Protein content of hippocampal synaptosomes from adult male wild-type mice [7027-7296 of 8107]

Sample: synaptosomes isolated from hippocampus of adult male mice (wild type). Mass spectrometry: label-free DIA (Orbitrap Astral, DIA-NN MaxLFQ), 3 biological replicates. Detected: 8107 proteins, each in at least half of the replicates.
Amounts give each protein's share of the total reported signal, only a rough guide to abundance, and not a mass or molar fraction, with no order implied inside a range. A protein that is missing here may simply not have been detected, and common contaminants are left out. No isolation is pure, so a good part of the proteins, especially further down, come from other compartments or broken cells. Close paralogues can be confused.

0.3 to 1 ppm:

| Gene | Description | Known location |
| --- | --- | --- |
| Acvr1c | Activin receptor type-1C | cell membrane |
| Adra1b | Alpha-1B adrenergic receptor | nucleus and cell membrane |
| Agt | Angiotensinogen | secreted |
| Alkbh5 | RNA demethylase ALKBH5 | nucleus |
| Alkbh8 | tRNA (carboxymethyluridine(34)-5-O)-methyltransferase ALKBH8 | cytoplasm and nucleus |
| Ap5b1 | AP-5 complex subunit beta-1 |  |
| Apba3 | Amyloid-beta A4 precursor protein-binding family A member 3 | cytoplasm and perinuclear region |
| Apbb2 | Amyloid beta precursor protein binding family B member 2 | endoplasmic reticulum and Golgi |
| Arhgap17 | Rho GTPase-activating protein 17 | membrane and cytoplasm |
| Arhgap45 | Rho GTPase-activating protein 45 | cytoplasm and cell projection |
| Arhgap6 | Rho GTPase-activating protein 6 | cytoplasm |
| Asah2 | Neutral ceramidase | cell membrane and membrane raft |
| Asb1 | Ankyrin repeat and SOCS box protein 1 |  |
| Ascc2 | Activating signal cointegrator 1 complex subunit 2 | nucleus |
| Atp13a3 | Polyamine-transporting ATPase 13A3 | recycling endosome membrane and early endosome membrane |
| B4galt3 | Beta-1,4-galactosyltransferase 3 | Golgi |
| B9d2 | B9 domain-containing protein 2 | cytoplasm and cytoskeleton |
| Bak1 | Bcl-2 homologous antagonist/killer | mitochondrion |
| Bcl10 | B-cell lymphoma/leukemia 10 | cytoplasm and membrane raft |
| Bcl2 | Apoptosis regulator Bcl-2 | mitochondrion and nucleus |
| Bdh2 | Dehydrogenase/reductase SDR family member 6 | cytoplasm |
| Bmp2k | BMP-2-inducible protein kinase | nucleus |
| Bnip2 | BCL2/adenovirus E1B 19 kDa protein-interacting protein 2 | cytoplasm and perinuclear region |
| Bod1l | Biorientation of chromosomes in cell division protein 1-like 1 | chromosome |
| Btd | Biotinidase | secreted and extracellular space |
| Bud31 | Protein BUD31 homolog | nucleus |
| Cacna1d | Voltage-dependent L-type calcium channel subunit alpha-1D | membrane |
| Calhm2 | Calcium homeostasis modulator protein 2 | cell membrane |
| Caly | Neuron-specific vesicular protein calcyon | cytoplasmic vesicle membrane and cell membrane |
| Camkmt | Calmodulin-lysine N-methyltransferase | cytoplasm and nucleus |
| Camta1 | Calmodulin-binding transcription activator 1 | nucleus and cytoplasm |
| Cbln4 | Cerebellin-4 | secreted and synapse |
| Cep131 | Centrosomal protein of 131 kDa | cytoplasm and cytoskeleton |
| Cfap298 | Cilia- and flagella-associated protein 298 | cytoplasm and cytoskeleton |
| Chd3 |  |  |
| Chrnb2 | Neuronal acetylcholine receptor subunit beta-2 | synaptic cell membrane and cell membrane |
| Chst12 | Carbohydrate sulfotransferase 12 | Golgi |
| Cic | Protein capicua homolog | nucleus |
| Cpeb1 | Cytoplasmic polyadenylation element-binding protein 1 | cytoplasm and synapse |
| Cpsf1 | Cleavage and polyadenylation specificity factor subunit 1 | nucleus and nucleoplasm |
| Cradd | Death domain-containing protein CRADD | cytoplasm and nucleus |
| Creld2 | Protein disulfide isomerase Creld2 | endoplasmic reticulum |
| Crip1 | Cysteine-rich protein 1 |  |
| Crtc2 | CREB-regulated transcription coactivator 2 | cytoplasm and nucleus |
| Csrp2 | Cysteine and glycine-rich protein 2 | nucleus |
| Ctdnep1 | CTD nuclear envelope phosphatase 1 | endoplasmic reticulum and nucleus |
| Ctdspl | CTD small phosphatase-like protein | nucleus |
| Ctr9 | RNA polymerase-associated protein CTR9 homolog | nucleus |
| Ctsh | Pro-cathepsin H | lysosome |
| Cttnbp2nl | CTTNBP2 N-terminal-like protein | cell projection and lamellipodium |
| Custos | Protein CUSTOS | nucleus |
| Cwf19l1 | CWF19-like protein 1 |  |
| Dab2 | Disabled homolog 2 | cytoplasmic vesicle and clathrin-coated vesicle membrane |
| Dcun1d5 | DCN1-like protein 5 | nucleus and cytoplasm |
| Ddx28 | Probable ATP-dependent RNA helicase DDX28 | nucleus and mitochondrion |
| Ddx41 | Probable ATP-dependent RNA helicase DDX41 | nucleus and cytoplasm |
| Dgcr2 | Integral membrane protein DGCR2/IDD | membrane |
| Dhfr | Dihydrofolate reductase | mitochondrion and cytoplasm |
| Dnaaf10 | Dynein axonemal assembly factor 10 | dynein axonemal particle |
| Dnajc17 | DnaJ homolog subfamily C member 17 | cytoplasm and nucleus |
| Dock8 | Dedicator of cytokinesis protein 8 | cytoplasm and cell membrane |
| Dpep1 | Dipeptidase 1 | apical cell membrane and cell projection |
| Dpyd | Dihydropyrimidine dehydrogenase [NADP(+)] | cytoplasm |
| Dtnbp1 | Dysbindin | cytoplasm and cytoplasmic vesicle membrane |
| Ehhadh | Peroxisomal bifunctional enzyme | peroxisome |
| Eif2ak2 | Interferon-induced, double-stranded RNA-activated protein kinase | cytoplasm and nucleus |
| Eif2d | Eukaryotic translation initiation factor 2D | cytoplasm |
| Engase | Cytosolic endo-beta-N-acetylglucosaminidase | cytoplasm and cytosol |
| Eny2 | Transcription and mRNA export factor ENY2 | nucleus and nucleoplasm |
| Epb41l5 | Band 4.1-like protein 5 | cytoplasm and cell junction |
| Exosc1 | Exosome complex component CSL4 | nucleus and nucleolus |
| Exosc5 | Exosome complex component RRP46 | nucleus and nucleolus |
| Fbxo33 | F-box only protein 33 |  |
| Fbxo38 | F-box only protein 38 | cytoplasm and cytosol |
| Fcer1g | High affinity immunoglobulin epsilon receptor subunit gamma | cell membrane |
| Fcho1 | F-BAR domain only protein 1 | membrane and clathrin-coated pit |
| Fgd2 | FYVE, RhoGEF and PH domain-containing protein 2 | cytoplasm and nucleus |
| Fggy | FGGY carbohydrate kinase domain-containing protein |  |
| Fkbp10 | Peptidyl-prolyl cis-trans isomerase FKBP10 | endoplasmic reticulum |
| Frg1 | Protein FRG1 | nucleus and cajal body |
| Gabpa | GA-binding protein alpha chain | nucleus |
| Gbp7 | Guanylate-binding protein 7 | cytoplasmic vesicle membrane |
| Gemin7 | Gem-associated protein 7 | nucleus and nucleoplasm |
| Glce | D-glucuronyl C5-epimerase | Golgi |
| Gpatch8 | G patch domain-containing protein 8 |  |
| Gpr180 | Integral membrane protein GPR180 | membrane |
| Gpr22 | G-protein coupled receptor 22 | cell membrane |
| Gpr26 | G-protein coupled receptor 26 | cell membrane |
| Gpx3 | Glutathione peroxidase 3 | secreted |
| Gpx7 | Glutathione peroxidase 7 | secreted |
| Gtf2e2 | General transcription factor IIE subunit 2 | nucleus |
| Gtf2h2 | General transcription factor IIH subunit 2 | nucleus |
| Gtf2h4 | General transcription factor IIH subunit 4 | nucleus |
| H2-D1 |  |  |
| Hdac3 | Histone deacetylase 3 | nucleus and chromosome |
| Heatr6 | HEAT repeat-containing protein 6 |  |
| Helz | Probable helicase with zinc finger domain | nucleus |
| Hmgb2 | High mobility group protein B2 | nucleus and chromosome |
| Hmgb3 | High mobility group protein B3 | nucleus and chromosome |
| Hook2 | Protein Hook homolog 2 | cytoplasm and cytoskeleton |
| Hs6st3 | Heparan-sulfate 6-O-sulfotransferase 3 | membrane |
| Idua | Alpha-L-iduronidase | lysosome |
| Ifngr2 |  |  |
| Ift172 | Intraflagellar transport protein 172 homolog | cell projection and cilium |
| Ift52 | Intraflagellar transport protein 52 homolog | cell projection and cilium |
| Islr | Immunoglobulin superfamily containing leucine-rich repeat protein | secreted |
| Iyd | Iodotyrosine deiodinase 1 | cell membrane and cytoplasmic vesicle membrane |
| Jkamp | JNK1/MAPK8-associated membrane protein | endoplasmic reticulum |
| Kank2 | KN motif and ankyrin repeat domain-containing protein 2 | cytoplasm and mitochondrion |
| Kcnf1 | Voltage-gated potassium channel regulatory subunit KCNF1 | cell membrane |
| Kctd2 | BTB/POZ domain-containing protein KCTD2 |  |
| Kctd5 | BTB/POZ domain-containing protein KCTD5 | cytoplasm and cytosol |
| Kdm3b | Lysine-specific demethylase 3B | nucleus |
| Klhdc8b | Kelch domain-containing protein 8B | cytoplasm and midbody |
| Klhl12 | Kelch-like protein 12 | cytoplasmic vesicle and copii-coated vesicle |
| Klhl36 | Kelch-like protein 36 |  |
| Lgals9 | Galectin-9 | cytoplasm and nucleus |
| Lrig1 | Leucine-rich repeats and immunoglobulin-like domains protein 1 | cell membrane |
| Lrrc1 | Leucine-rich repeat-containing protein 1 | cytoplasm and membrane |
| Lrrn2 |  |  |
| Macir | Macrophage immunometabolism regulator | cytoplasm and cell projection |
| Mad1l1 | Mitotic spindle assembly checkpoint protein MAD1 | nucleus and chromosome |
| Mad2l1bp | MAD2L1-binding protein | nucleus and nucleoplasm |
| Map3k2 | Mitogen-activated protein kinase kinase kinase 2 | cytoplasm and nucleus |
| Mapk7 | Mitogen-activated protein kinase 7 | cytoplasm and nucleus |
| Mbd3 | Methyl-CpG-binding domain protein 3 | nucleus and chromosome |
| Mcfd2 | Multiple coagulation factor deficiency protein 2 homolog | endoplasmic reticulum and Golgi |
| Mfsd10 | Major facilitator superfamily domain-containing protein 10 | nucleus and cell membrane |
| Mfsd5 | Molybdate-anion transporter | cell membrane |
| Mid2 | Probable E3 ubiquitin-protein ligase MID2 | cytoplasm and cytoskeleton |
| Mlf1 | Myeloid leukemia factor 1 | cytoplasm and nucleus |
| Morf4l1 | Mortality factor 4-like protein 1 | nucleus |
| Mxra7 | Matrix-remodeling-associated protein 7 | membrane |
| Mylk | Myosin light chain kinase, smooth muscle | cytoplasm and cell projection |
| Myo16 | Unconventional myosin-XVI | cytoplasm |
| Myo7a | Unconventional myosin-VIIa | cytoplasm and cell cortex |
| Nadk | NAD kinase |  |
| Ncf1 | Neutrophil cytosol factor 1 | cytoplasm and cytosol |
| Nelfe | Negative elongation factor E | nucleus and chromosome |
| Nfkb2 | Nuclear factor NF-kappa-B p100 subunit | nucleus and cytoplasm |
| Nfkbib | NF-kappa-B inhibitor beta | cytoplasm and nucleus |
| Nfyc | Nuclear transcription factor Y subunit gamma | nucleus |
| Nmbr | Neuromedin-B receptor | cell membrane |
| Nphp1 | Nephrocystin-1 | cell junction and adherens junction |
| Npy5r | Neuropeptide Y receptor type 5 | cell membrane |
| Nup107 | Nuclear pore complex protein Nup107 | nucleus and nuclear pore complex |
| Nup98 | Nuclear pore complex protein Nup98-Nup96 | nucleus and nuclear pore complex |
| Ocln | Occludin | cell membrane and cell junction |
| Olfml3 | Olfactomedin-like protein 3 | secreted |
| Paat | ATPase PAAT | cytoplasm and mitochondrion |
| Pcdhga3 |  |  |
| Pcdhga6 |  |  |
| Pcdhga7 |  |  |
| Pdia5 | Protein disulfide-isomerase A5 | endoplasmic reticulum |
| Pds5a | Sister chromatid cohesion protein PDS5 homolog A | nucleus |
| Pdyn | Proenkephalin-B | secreted |
| PEDS1 |  |  |
| Pet100 | Protein PET100 homolog, mitochondrial | membrane and mitochondrion |
| Pgpep1 | Pyroglutamyl-peptidase 1 | cytoplasm |
| Phactr4 | Phosphatase and actin regulator 4 | cytoplasm and cell projection |
| Phf6 | PHD finger protein 6 | nucleus and nucleolus |
| Pkd2 | Polycystin-2 | cell projection and cilium membrane |
| Pkn2 | Serine/threonine-protein kinase N2 | cytoplasm and nucleus |
| Plekhf1 | Pleckstrin homology domain-containing family F member 1 | nucleus and cytoplasm |
| Plekhf2 | Pleckstrin homology domain-containing family F member 2 | early endosome membrane and endoplasmic reticulum |
| Plekhh3 | Pleckstrin homology domain-containing family H member 3 |  |
| Polr2i | DNA-directed RNA polymerase II subunit RPB9 | nucleus and nucleolus |
| Polr3d | DNA-directed RNA polymerase III subunit RPC4 | nucleus |
| Ppip5k2 | Inositol hexakisphosphate and diphosphoinositol-pentakisphosphate kinase 2 | cytoplasm and cytosol |
| Prelp | Prolargin | secreted and extracellular space |
| Prmt2 | Protein arginine N-methyltransferase 2 | cytoplasm and nucleus |
| Ptgr1 | Prostaglandin reductase 1 | cytoplasm |
| Rab11fip4 | Rab11 family-interacting protein 4 | recycling endosome membrane and cleavage furrow |
| Rab13 | Ras-related protein Rab-13 | cell membrane and cytoplasmic vesicle membrane |
| Radil | Ras-associating and dilute domain-containing protein |  |
| Rbm27 | RNA-binding protein 27 | cytoplasm and nucleus |
| Rbm28 | RNA-binding protein 28 | nucleus and nucleolus |
| Rbm4b | RNA-binding protein 4B | nucleus and nucleolus |
| Rcsd1 | CapZ-interacting protein |  |
| Retsat | All-trans-retinol 13,14-reductase | endoplasmic reticulum |
| Rfesd | Rieske domain-containing protein |  |
| Rft1 | Man(5)GlcNAc(2)-PP-dolichol translocation protein RFT1 | endoplasmic reticulum |
| Rgl2 | Ral guanine nucleotide dissociation stimulator-like 2 |  |
| Rhbdf1 | Inactive rhomboid protein 1 | endoplasmic reticulum and Golgi |
| Rhbdl1 | Rhomboid-related protein 1 | membrane |
| Ric3 | Protein RIC-3 | endoplasmic reticulum |
| Rigi | Antiviral innate immune response receptor RIG-I | cytoplasm and cell projection |
| Rnaseh2b | Ribonuclease H2 subunit B | nucleus |
| Rnaset2a/Rnaset2b | Ribonuclease T2-A | secreted and lysosome |
| Rnf2 | E3 ubiquitin-protein ligase RING2 | nucleus and cytoplasm |
| Rnf213 | E3 ubiquitin-protein ligase RNF213 | cytoplasm and cytosol |
| Rpa3 | Replication protein A 14 kDa subunit | nucleus |
| Rpe | Ribulose-phosphate 3-epimerase |  |
| Rsl1d1 | Ribosomal L1 domain-containing protein 1 | nucleus and nucleolus |
| Rtl8c |  |  |
| S100a11 | Protein S100-A11 | cytoplasm and nucleus |
| Scn7a | Sodium channel protein type 7 subunit alpha | cell membrane |
| Selenop | Selenoprotein P | secreted |
| Senp3 | Sentrin-specific protease 3 | nucleus and nucleolus |
| Sergef | Secretion-regulating guanine nucleotide exchange factor | cytoplasm and nucleus |
| Serpina3n | Serine protease inhibitor A3N | secreted |
| Setd1b | Histone-lysine N-methyltransferase SETD1B | nucleus and chromosome |
| Sgcb | Beta-sarcoglycan | cell membrane and sarcolemma |
| Sgcd | Delta-sarcoglycan | cell membrane and sarcolemma |
| Sh3pxd2b | SH3 and PX domain-containing protein 2B | cytoplasm and cell projection |
| Slain1 | SLAIN motif-containing protein 1 | cytoplasm and cytoskeleton |
| Slc29a4 | Equilibrative nucleoside transporter 4 | cell membrane and apical cell membrane |
| Slc30a4 | Probable proton-coupled zinc antiporter SLC30A4 | endosome membrane and late endosome membrane |
| Slc30a5 | Proton-coupled zinc antiporter SLC30A5 | Golgi and cytoplasmic vesicle |
| Slc35f3 | Solute carrier family 35 member F3 | membrane |
| Slc37a2 | Glucose-6-phosphate exchanger SLC37A2 | endoplasmic reticulum |
| Slc39a11 | Zinc transporter ZIP11 | cell membrane and nucleus |
| Slc39a4 | Zinc transporter ZIP4 | cell membrane and recycling endosome membrane |
| Slc7a6 | Y+L amino acid transporter 2 | cell membrane |
| Slc9a8 | Sodium/hydrogen exchanger 8 | Golgi and endosome |
| Sntg1 | Gamma-1-syntrophin | cytoplasm and cytoskeleton |
| Snupn | Snurportin-1 | nucleus and cytoplasm |
| Spock3 | Testican-3 | secreted and extracellular space |
| Ssbp3 | Single-stranded DNA-binding protein 3 | nucleus |
| Steap1 | STEAP1 protein | endosome membrane and cell membrane |
| Sugp2 | SURP and G-patch domain-containing protein 2 | nucleus |
| Susd4 | Sushi domain-containing protein 4 | membrane |
| Syndig1 | Synapse differentiation-inducing gene protein 1 | cell membrane and early endosome membrane |
| Synj2 | Synaptojanin-2 | cytoplasm and cell membrane |
| Syt4 | Synaptotagmin-4 | cytoplasmic vesicle and secretory vesicle |
| Tbkbp1 | TANK-binding kinase 1-binding protein 1 |  |
| Tmco3 | Transmembrane and coiled-coil domain-containing protein 3 | membrane |
| Tmem130 | Transmembrane protein 130 | Golgi |
| Tmem145 | Transmembrane protein 145 | membrane |
| Tmem184b | Transmembrane protein 184B | membrane |
| Tmem72 | Transmembrane protein 72 | membrane |
| Tmem8b | Transmembrane protein 8B | cell membrane and cytoplasm |
| Tnrc6c | Trinucleotide repeat-containing gene 6C protein |  |
| Tnxb |  |  |
| Toe1 | Target of EGR1 protein 1 | nucleus and nucleolus |
| Togaram1 | TOG array regulator of axonemal microtubules protein 1 | cell projection and cilium |
| Tox2 |  |  |
| Tpcn1 | Two pore calcium channel protein 1 | lysosome and endosome membrane |
| Tpgs2 | Tubulin polyglutamylase complex subunit 2 | cytoplasm and cytoskeleton |
| Tpk1 | Thiamine pyrophosphokinase 1 |  |
| Trafd1 | TRAF-type zinc finger domain-containing protein 1 |  |
| Trak1 | Trafficking kinesin-binding protein 1 | cytoplasm and nucleus |
| Trir | Telomerase RNA component interacting RNase |  |
| Trmt11 | tRNA (guanine(10)-N(2))-methyltransferase TRMT11 | cytoplasm |
| Trmt5 | tRNA (guanine(37)-N(1))-methyltransferase | mitochondrion and nucleus |
| Trpc5 | Short transient receptor potential channel 5 | cell membrane |
| Tsen34 | tRNA-splicing endonuclease subunit Sen34 | nucleus and nucleolus |
| Tssc4 | U5 small nuclear ribonucleoprotein TSSC4 | nucleus and cytoplasm |
| Ttll7 | Tubulin polyglutamylase TTLL7 | cell projection and cilium |
| Txnrd3 | Thioredoxin reductase 3 | cytoplasm and nucleus |
| Tyk2 | Non-receptor tyrosine-protein kinase TYK2 |  |
| Ubr7 | Putative E3 ubiquitin-protein ligase UBR7 |  |
| Ubxn2a | UBX domain-containing protein 2A | Golgi and endoplasmic reticulum |
| Ugdh | UDP-glucose 6-dehydrogenase |  |
| Unc5b | Netrin receptor UNC5B | cell membrane and membrane raft |
| Usp45 | Ubiquitin carboxyl-terminal hydrolase 45 | photoreceptor inner segment and cytoplasm |
| Usp54 | Ubiquitin carboxyl-terminal hydrolase 54 |  |
| Wapl | Wings apart-like protein homolog | nucleus and chromosome |
| Wbp11 | WW domain-binding protein 11 | nucleus and cytoplasm |
| Wdfy1 | WD repeat and FYVE domain-containing protein 1 | early endosome |
| Xrcc4 | DNA repair protein XRCC4 | nucleus and chromosome |
| Xrcc6 | X-ray repair cross-complementing protein 6 | nucleus and chromosome |
| Yipf1 | Protein YIPF1 | Golgi and late endosome membrane |
| Zc3h18 | Zinc finger CCCH domain-containing protein 18 | nucleus |
| Zdhhc18 | Palmitoyltransferase ZDHHC18 | Golgi |
| Zfp638 |  |  |
| Zfyve26 | Zinc finger FYVE domain-containing protein 26 | cytoplasm and cytoskeleton |
| Zfyve28 | Lateral signaling target protein 2 homolog | cytoplasm and cytosol |
| Znf512 | Zinc finger protein 512 | nucleus |
| Znf771 | Zinc finger protein 771 | nucleus |